# Thioredoxin reductase (Amuc_1269) in Akkermansia muciniphila

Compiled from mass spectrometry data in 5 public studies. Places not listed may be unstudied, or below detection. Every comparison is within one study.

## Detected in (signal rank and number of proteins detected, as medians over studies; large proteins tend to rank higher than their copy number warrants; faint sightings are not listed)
  cultured cells | rank 180 of 710 (3 studies, 67 to 300)
  feces (Mus musculus with Bacteroides caecimuris with Akkermansia muciniphila) | rank 1200 of 3900 (1 study)

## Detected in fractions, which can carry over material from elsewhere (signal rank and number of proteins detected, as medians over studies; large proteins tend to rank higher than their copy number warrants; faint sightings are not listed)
  cultured cells, EV-free supernatant | rank 48 of 1000 (1 study)

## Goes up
  feces of gnotobiotic mice colonized with Bacteroides caecimuris; added Akkermansia muciniphila vs Bacteroides caecimuris alone, in Hsp60-deleted mice: quantified only in Hsp60 deletion, +Akkermansia (n=6)

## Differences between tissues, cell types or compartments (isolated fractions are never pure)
  secreted fractions of Akkermansia muciniphila culture medium; extracellular vesicles vs EV-free supernatant: 31x lower (n=3)